Flagellar protein FliL (fliL), Escherichia coli

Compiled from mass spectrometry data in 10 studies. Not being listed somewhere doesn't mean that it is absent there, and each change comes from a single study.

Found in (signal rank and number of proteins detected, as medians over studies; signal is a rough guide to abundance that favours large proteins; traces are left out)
  biofilm — no. 1500 of 2400 (1 study)
  cultured cells (Escherichia coli with Escherichia virus T7) — no. 1800 of 2700 (1 study)

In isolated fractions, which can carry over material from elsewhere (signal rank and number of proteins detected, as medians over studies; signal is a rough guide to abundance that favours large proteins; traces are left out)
  cultured cells, membrane vesicles, gradient fraction 4 — no. 480 of 2000 (1 study)
  cultured cells, membrane vesicles, gradient fraction 5 — no. 490 of 2000 (1 study)
  cultured cells, membrane vesicles, gradient fraction 3 — no. 480 of 1600 (1 study)
  cultured cells, membrane vesicles, gradient fraction 6 — no. 560 of 2000 (1 study)

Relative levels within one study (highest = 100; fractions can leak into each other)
  fractions of cultured cells: membrane vesicles, gradient fraction 4 100, membrane vesicles, gradient fraction 5 90, membrane vesicles, gradient fraction 3 81, membrane vesicles, gradient fraction 6 72, down to membrane vesicles 32

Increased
  periplasmic hGH production (DsbA signal peptide) vs empty vector — Escherichia coli W3110 Δrha cells carrying a rhamnose-inducible expression vector, grown in LB — 2.1x (n=3)
  periplasmic hGH production (Hbp signal peptide) vs empty vector — Escherichia coli W3110 Δrha cells carrying a rhamnose-inducible expression vector, grown in LB — 2x (n=3)
  periplasmic hGH production (OmpA signal peptide) vs empty vector — Escherichia coli W3110 Δrha cells carrying a rhamnose-inducible expression vector, grown in LB — 2.7x (n=3)
  hfq deletion vs wild type — Escherichia coli K-12 MG1655 cells grown in Gutnick minimal medium and nitrogen-starved for 24 h — 5.5x (n=3)
  nitroxoline-resistant mutant M7 vs wild type — Escherichia coli ATCC 25922 grown to early stationary phase in Mueller-Hinton broth — 1.8x (n=4)
  recA deletion vs wild type, both treated with ciprofloxacin — Escherichia coli ATCC 25922 cultures in LB medium — 2x (n=6)
  tsp deletion vs wild type — Escherichia coli K-12 MG1655 cells in late stationary phase LB culture — 16x (n=3)

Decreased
  carbon starvation (4 h in M9 salts without carbon) vs exponential growth in LB — Escherichia coli K-12 cultures grown in LB — 3.6x (n=2)
  nitroxoline-resistant mutant M1 vs wild type — Escherichia coli ATCC 25922 grown to early stationary phase in Mueller-Hinton broth — quantified only in wild type (n=4)
  tolC ybjP double deletion vs wild type, exponential phase — Escherichia coli BW25113 cells grown in Mueller Hinton broth, exponential phase — 41x (n=3)
  tolC ybjP double deletion vs wild type, stationary phase — Escherichia coli BW25113 cells grown in Mueller Hinton broth, stationary phase — quantified only in WT stationary (n=3)